== Arabidopsis thaliana Pentatricopeptide repeat-containing protein At1g80270, mitochondrial (At1g80270) ==

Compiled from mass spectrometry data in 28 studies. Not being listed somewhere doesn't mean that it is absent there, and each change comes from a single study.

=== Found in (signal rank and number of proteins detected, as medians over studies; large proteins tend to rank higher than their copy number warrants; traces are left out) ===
- mature pollen | #540 of 3700 (1 study)
- embryo | #540 of 1900 (1 study)
- cell suspension culture | #880 of 4800 (1 study)
- leaf | #1700 of 3800 (2 studies, 1100 to 2300)
- cultured cells | #1700 of 3500 (3 studies, 1500 to 2100)
- seedling | #2500 of 6000 (4 studies, 1700 to 2800)
- whole plant | #3000 of 7700 (2 studies, 2500 to 3400)
- root | #2800 of 6600 (5 studies, 920 to 4600)
- seed | #4900 of 7800 (1 study)

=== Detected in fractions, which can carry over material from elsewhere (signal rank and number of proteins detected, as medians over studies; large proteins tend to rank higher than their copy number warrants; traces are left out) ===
- cell suspension culture, soluble fraction | #730 of 6000 (1 study)

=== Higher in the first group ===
- phosphite vs phosphate-starved — Arabidopsis thaliana suspension cell cultures — 1.5× (n=4)
- ciaf1-1 mutant vs wild type Col-0 — leaves of mature rosette of Arabidopsis thaliana — 1.8× (n=2)
- imbibed (48 h) vs after-ripened seeds, monosomal fraction — seeds of Arabidopsis thaliana accession Col-0 — 6.5× (n=3)

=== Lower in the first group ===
- Cvi-0 vs Col-0, imbibed seeds, monosomal fraction — seeds of Arabidopsis thaliana accession Cvi-0 vs seeds of Arabidopsis thaliana accession Col-0 — 4.5× (n=3)
- Cvi-0 vs Col-0, imbibed seeds, polysomal fraction — seeds of Arabidopsis thaliana accession Cvi-0 vs seeds of Arabidopsis thaliana accession Col-0 — 2.3× (n=3)
- carbon starvation vs control with carbon — Arabidopsis thaliana Col-0 plants — 2× (n=4)
- carbon starvation vs control with carbon, in atg5 knockout — Arabidopsis thaliana plants — 2.2× (n=4)
- carbon starvation vs control with carbon, in atg7 knockout — Arabidopsis thaliana plants — 2.3× (n=4)

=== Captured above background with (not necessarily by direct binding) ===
- UV crosslinked vs non-crosslinked oligo(dT) capture — oligo(dT) RNA interactome capture pull-downs from leaves of mature Arabidopsis thaliana Col-0 plants — quantified only in UV crosslinked (n=4)
- mtIF3-HA pull-down vs wild-type control pull-down — anti-HA pull-downs from mitochondria purified from Arabidopsis thaliana — 4.8× (n=2)
- 3HA-FBW2 pull-down in ago1-27 mutant vs Col-0 control — anti-HA immunoprecipitates from Arabidopsis thaliana seedlings — quantified only in FBW2 in ago1-27 (n=4)
- GFP-AGO1 pull-down vs Col-0 (no GFP) control pull-down, both after 1 h at 37°C — anti-GFP pull-downs from Arabidopsis thaliana seedlings — quantified only in GFP-AGO1 bait (n=4)
- TML-AP-2μ-linker-GFP pull-down vs Col-0 control pull-down — anti-GFP pull-downs from 5-day-old Arabidopsis thaliana seedlings — 3× (n=3)